Proteome of first-trimester human chorionic villus samples from normotensive pregnancies (rows 1–168 of 675)

Chorionic villus samples are small biopsies of the early placenta, taken in the first trimester to screen for fetal chromosomal abnormalities, and were snap-frozen at collection. These samples come from chromosomally normal pregnancies that stayed normotensive to term, and serve as controls for pregnancies that later developed preeclampsia. Protein was recovered from the TRIZOL extraction and quantified label-free.

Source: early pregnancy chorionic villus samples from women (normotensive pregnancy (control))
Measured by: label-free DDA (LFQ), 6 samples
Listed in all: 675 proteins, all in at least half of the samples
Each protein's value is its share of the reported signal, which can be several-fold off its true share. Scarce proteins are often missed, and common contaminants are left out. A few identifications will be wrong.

| rank | gene | protein name | amount (%) |
| --- | --- | --- | --- |
| 1 | ALB | Albumin | 46 |
| 2 | TF | Serotransferrin | 2.1 |
| 3 | CALD1 | Caldesmon | 2 |
| 4 | VIM | Vimentin | 1.9 |
| 5 | KRT8 | Keratin, type II cytoskeletal 8 | 1.6 |
| 6 | HMGB1/HMGB1P1 | High mobility group protein B1 | 1.2 |
| 7 | H2AC14/H2AC12/H2AJ/… | Histone H2A type 1-J | 1.2 |
| 8 | HBB | Hemoglobin subunit beta | 1.1 |
| 9 | COL1A2 | Collagen alpha-2(I) chain | 1.1 |
| 10 | H1-2 | Histone H1.2 | 1.1 |
| 11 | LRPAP1 | Alpha-2-macroglobulin receptor-associated protein | 0.96 |
| 12 | KRT19 | Keratin, type I cytoskeletal 19 | 0.95 |
| 13 | CSH2/CSH1 | Chorionic somatomammotropin hormone 2 | 0.87 |
| 14 | AFP | Alpha-fetoprotein | 0.84 |
| 15 | LMNA | Prelamin-A/C | 0.79 |
| 16 | PDIA3 | Protein disulfide-isomerase A3 | 0.78 |
| 17 | HBA1 | Hemoglobin subunit alpha | 0.74 |
| 18 | H2BC13/H2BC14/H2BC15/… | Histone H2B type 1-L | 0.74 |
| 19 | AHNAK | Neuroblast differentiation-associated protein AHNAK | 0.73 |
| 20 | SRSF1 | Serine/arginine-rich splicing factor 1 | 0.7 |
| 21 | HMGB2 | High mobility group protein B2 | 0.67 |
| 22 | CGB7/CGB3/CGB2/… | Choriogonadotropin subunit beta 7 | 0.66 |
| 23 | STIP1 | Stress-induced-phosphoprotein 1 | 0.63 |
| 24 | HBG1 | Hemoglobin subunit gamma-1 | 0.6 |
| 25 | HSPB1 | Heat shock protein beta-1 | 0.57 |
| 26 | HNRNPA2B1 | Heterogeneous nuclear ribonucleoproteins A2/B1 | 0.55 |
| 27 | HSPA5 | Endoplasmic reticulum chaperone BiP | 0.55 |
| 28 | SERBP1 | SERPINE1 mRNA-binding protein 1 | 0.51 |
| 29 | GC | Vitamin D-binding protein | 0.5 |
| 30 | APOA1 | Apolipoprotein A-I | 0.48 |
| 31 | HMGB3 | High mobility group protein B3 | 0.47 |
| 32 | HNRNPD | Heterogeneous nuclear ribonucleoprotein D0 | 0.47 |
| 33 | CALR | Calreticulin | 0.46 |
| 34 | COL1A1 | Collagen alpha-1(I) chain | 0.42 |
| 35 | FKBP3 | Peptidyl-prolyl cis-trans isomerase FKBP3 | 0.41 |
| 36 | MESD | LRP chaperone MESD | 0.41 |
| 37 | CAST | Calpastatin | 0.41 |
| 38 | H1-5 | Histone H1.5 | 0.37 |
| 39 | REEP5 | Receptor expression-enhancing protein 5 | 0.37 |
| 40 | KISS1 | Metastasis-suppressor KiSS-1 | 0.36 |
| 41 | CFL1 | Cofilin-1 | 0.35 |
| 42 | HNRNPA1/HNRNPA1L2 | Heterogeneous nuclear ribonucleoprotein A1 | 0.31 |
| 43 | YWHAZ | 14-3-3 protein zeta/delta | 0.3 |
| 44 | SERPINA1 | Alpha-1-antitrypsin | 0.3 |
| 45 | TPM1 | Tropomyosin alpha-1 chain | 0.29 |
| 46 | SFPQ | Splicing factor, proline- and glutamine-rich | 0.29 |
| 47 | PDAP1 | 28 kDa heat- and acid-stable phosphoprotein | 0.29 |
| 48 | FUS | RNA-binding protein FUS | 0.28 |
| 49 | CTTN | Src substrate cortactin | 0.27 |
| 50 | CKAP4 | Cytoskeleton-associated protein 4 | 0.26 |
| 51 | APOH | Beta-2-glycoprotein 1 | 0.26 |
| 52 | MANF | Mesencephalic astrocyte-derived neurotrophic factor | 0.24 |
| 53 | H4C1 | Histone H4 | 0.22 |
| 54 | RPS19 | Small ribosomal subunit protein eS19 | 0.22 |
| 55 | HNRNPA3 | Heterogeneous nuclear ribonucleoprotein A3 | 0.22 |
| 56 | P0DOX7 | Immunoglobulin kappa light chain | 0.22 |
| 57 | TPM4 | Tropomyosin alpha-4 chain | 0.22 |
| 58 | IGLC3/IGLC2/IGLC6 | Immunoglobulin lambda constant 3 | 0.22 |
| 59 | PRKCSH | Glucosidase 2 subunit beta | 0.22 |
| 60 | S100P | Protein S100-P | 0.21 |
| 61 | SARNP | SAP domain-containing ribonucleoprotein | 0.21 |
| 62 | DAB2 | Disabled homolog 2 | 0.21 |
| 63 | EIF4B | Eukaryotic translation initiation factor 4B | 0.2 |
| 64 | EDF1 | Endothelial differentiation-related factor 1 | 0.19 |
| 65 | TAGLN2 | Transgelin-2 | 0.19 |
| 66 | SET/SETSIP | Protein SET | 0.19 |
| 67 | SRSF7 | Serine/arginine-rich splicing factor 7 | 0.19 |
| 68 | MYL12A/MYL12B | Myosin regulatory light chain 12A | 0.18 |
| 69 | HDGF | Hepatoma-derived growth factor | 0.18 |
| 70 | EIF4H | Eukaryotic translation initiation factor 4H | 0.17 |
| 71 | FKBP2 | Peptidyl-prolyl cis-trans isomerase FKBP2 | 0.17 |
| 72 | PYM1 | Partner of Y14 and mago | 0.16 |
| 73 | HMGA1 | High mobility group protein HMG-I/HMG-Y | 0.16 |
| 74 | EWSR1 | RNA-binding protein EWS | 0.16 |
| 75 | TCHH | Trichohyalin | 0.16 |
| 76 | CGA | Glycoprotein hormones alpha chain | 0.15 |
| 77 | SRSF3 | Serine/arginine-rich splicing factor 3 | 0.15 |
| 78 | CHMP4B | Charged multivesicular body protein 4b | 0.15 |
| 79 | CDV3 | Protein CDV3 homolog | 0.15 |
| 80 | TFPI2 | Tissue factor pathway inhibitor 2 | 0.14 |
| 81 | SUB1 | Activated RNA polymerase II transcriptional coactivator p15 | 0.14 |
| 82 | FGA | Fibrinogen alpha chain | 0.14 |
| 83 | CALU | Calumenin | 0.14 |
| 84 | RPS28 | Small ribosomal subunit protein eS28 | 0.14 |
| 85 | HCLS1 | Hematopoietic lineage cell-specific protein | 0.13 |
| 86 | NPM1 | Nucleophosmin | 0.13 |
| 87 | ANXA1 | Annexin A1 | 0.13 |
| 88 | YWHAE | 14-3-3 protein epsilon | 0.13 |
| 89 | ST13/ST13P4/ST13P5 | Hsc70-interacting protein | 0.13 |
| 90 | RRBP1 | Ribosome-binding protein 1 | 0.13 |
| 91 | MAP4 | Microtubule-associated protein 4 | 0.13 |
| 92 | PLIN3 | Perilipin-3 | 0.13 |
| 93 | SRSF2 | Serine/arginine-rich splicing factor 2 | 0.12 |
| 94 | DNAJC8 | DnaJ homolog subfamily C member 8 | 0.12 |
| 95 | CNPY3 | Protein canopy homolog 3 | 0.12 |
| 96 | KRT18 | Keratin, type I cytoskeletal 18 | 0.12 |
| 97 | RPS27A/UBA52/UBB/… | Ubiquitin-ribosomal protein eS31 fusion protein | 0.12 |
| 98 | GLG1 | Golgi apparatus protein 1 | 0.12 |
| 99 | HSPE1 | 10 kDa heat shock protein, mitochondrial | 0.12 |
| 100 | PPIA | Peptidyl-prolyl cis-trans isomerase A | 0.12 |
| 101 | CD59 | CD59 glycoprotein | 0.12 |
| 102 | RPS21 | Small ribosomal subunit protein eS21 | 0.11 |
| 103 | TAGLN | Transgelin | 0.11 |
| 104 | P4HB | Protein disulfide-isomerase | 0.11 |
| 105 | LUM | Lumican | 0.11 |
| 106 | S100A6 | Protein S100-A6 | 0.11 |
| 107 | UBAP2L | Ubiquitin-associated protein 2-like | 0.1 |
| 108 | TPPP3 | Tubulin polymerization-promoting protein family member 3 | 0.1 |
| 109 | KRT7 | Keratin, type II cytoskeletal 7 | 0.1 |
| 110 | BASP1 | Brain acid soluble protein 1 | 0.1 |
| 111 | HNRNPDL | Heterogeneous nuclear ribonucleoprotein D-like | 0.097 |
| 112 | SF1 | Splicing factor 1 | 0.095 |
| 113 | LASP1 | LIM and SH3 domain protein 1 | 0.094 |
| 114 | HNRNPK | Heterogeneous nuclear ribonucleoprotein K | 0.093 |
| 115 | RBM3 | RNA-binding protein 3 | 0.093 |
| 116 | NCL | Nucleolin | 0.09 |
| 117 | CIRBP | Cold-inducible RNA-binding protein | 0.089 |
| 118 | DES | Desmin | 0.088 |
| 119 | MYH9 | Myosin-9 | 0.088 |
| 120 | RCN1 | Reticulocalbin-1 | 0.086 |
| 121 | PEBP1 | Phosphatidylethanolamine-binding protein 1 | 0.083 |
| 122 | COL5A1 | Collagen alpha-1(V) chain | 0.083 |
| 123 | PPIB | Peptidyl-prolyl cis-trans isomerase B | 0.082 |
| 124 | CHMP5 | Charged multivesicular body protein 5 | 0.082 |
| 125 | HNRNPAB | Heterogeneous nuclear ribonucleoprotein A/B | 0.075 |
| 126 | S100A11 | Protein S100-A11 | 0.074 |
| 127 | ALYREF | THO complex subunit 4 | 0.074 |
| 128 | FN1 | Fibronectin | 0.073 |
| 129 | BTF3 | Transcription factor BTF3 | 0.073 |
| 130 | TMPO | Lamina-associated polypeptide 2, isoforms beta/gamma | 0.072 |
| 131 | BTF3L4 | Transcription factor BTF3 homolog 4 | 0.072 |
| 132 | IGKC | Immunoglobulin kappa constant | 0.071 |
| 133 | PAWR | PRKC apoptosis WT1 regulator protein | 0.07 |
| 134 | LRRC59 | Leucine-rich repeat-containing protein 59 | 0.07 |
| 135 | TPD52L2 | Tumor protein D54 | 0.07 |
| 136 | NACA | Nascent polypeptide-associated complex subunit alpha, muscle-specific form | 0.069 |
| 137 | LUC7L2 | Putative RNA-binding protein Luc7-like 2 | 0.069 |
| 138 | PFN1 | Profilin-1 | 0.068 |
| 139 | SNCA | Alpha-synuclein | 0.068 |
| 140 | SF3B2 | Splicing factor 3B subunit 2 | 0.068 |
| 141 | LAD1 | Ladinin-1 | 0.065 |
| 142 | VAMP8 | Vesicle-associated membrane protein 8 | 0.065 |
| 143 | KGD4 | Alpha-ketoglutarate dehydrogenase component 4 | 0.064 |
| 144 | CAVIN2 | Caveolae-associated protein 2 | 0.064 |
| 145 | CCDC124 | Coiled-coil domain-containing protein 124 | 0.063 |
| 146 | PCNP | PEST proteolytic signal-containing nuclear protein | 0.063 |
| 147 | STX7 | Syntaxin-7 | 0.063 |
| 148 | RYBP | RING1 and YY1-binding protein | 0.063 |
| 149 | CFH | Complement factor H | 0.062 |
| 150 | YBX1 | Y-box-binding protein 1 | 0.061 |
| 151 | RTN4 | Reticulon-4 | 0.061 |
| 152 | CYCS | Cytochrome c | 0.06 |
| 153 | YWHAB | 14-3-3 protein beta/alpha | 0.059 |
| 154 | SOD1 | Superoxide dismutase [Cu-Zn] | 0.059 |
| 155 | GRN | Progranulin | 0.058 |
| 156 | VAMP3 | Vesicle-associated membrane protein 3 | 0.057 |
| 157 | CBX3 | Chromobox protein homolog 3 | 0.056 |
| 158 | DDRGK1 | DDRGK domain-containing protein 1 | 0.056 |
| 159 | EIF5A/EIF5AL1 | Eukaryotic translation initiation factor 5A-1 | 0.055 |
| 160 | APOD | Apolipoprotein D | 0.053 |
| 161 | UBE2L3/UBE2L5 | Ubiquitin-conjugating enzyme E2 L3 | 0.053 |
| 162 | COL5A2 | Collagen alpha-2(V) chain | 0.052 |
| 163 | FKBP1A | Peptidyl-prolyl cis-trans isomerase FKBP1A | 0.051 |
| 164 | CHCHD2/CHCHD2P9 | Coiled-coil-helix-coiled-coil-helix domain-containing protein 2 | 0.051 |
| 165 | TMA7 | Translation machinery-associated protein 7 | 0.051 |
| 166 | H3C1/H3C15/H3-4/… | Histone H3.1 | 0.05 |
| 167 | PRDX1 | Peroxiredoxin-1 | 0.05 |
| 168 | PSME1 | Proteasome activator complex subunit 1 | 0.049 |

Placental hormones made by trophoblast rank high, including chorionic somatomammotropin and chorionic gonadotropin beta, and kisspeptin (KISS1) is also detected at lower abundance, with keratins 8 and 19 marking the epithelial trophoblast layer. Albumin, transferrin, hemoglobins and the fetal proteins alpha-fetoprotein and hemoglobin gamma are also prominent, so much of the top of the list reflects maternal and fetal blood in the villous biopsy, not the placental cells themselves.